**SPAP32A8.02, Uncharacterized oxidoreductase P32A8.02, Schizosaccharomyces pombe**

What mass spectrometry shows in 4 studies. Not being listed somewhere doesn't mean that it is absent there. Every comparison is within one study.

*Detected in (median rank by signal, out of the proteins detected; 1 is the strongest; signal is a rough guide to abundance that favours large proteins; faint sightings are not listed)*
- cultured cells: no. 1000 of 2400 (2 studies, 760 to 1300)

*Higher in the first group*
- Schizosaccharomyces pombe whole-cell lysates | phosphate-free medium for 4 h vs before starvation | 1.9×
- Schizosaccharomyces pombe whole-cell lysates | phosphate-free medium for 8 h vs before starvation | 3.2×
- Schizosaccharomyces pombe whole-cell lysates | phosphate-free medium for 12 h vs before starvation | 3.7×
- Schizosaccharomyces pombe whole-cell lysates | phosphate-free medium for 24 h vs before starvation | 4.5×
- culture medium of Schizosaccharomyces pombe cells grown in defined synthetic medium for 12 h | phosphate starvation for 12 h vs phosphate-replete medium | 7.8× (n=3)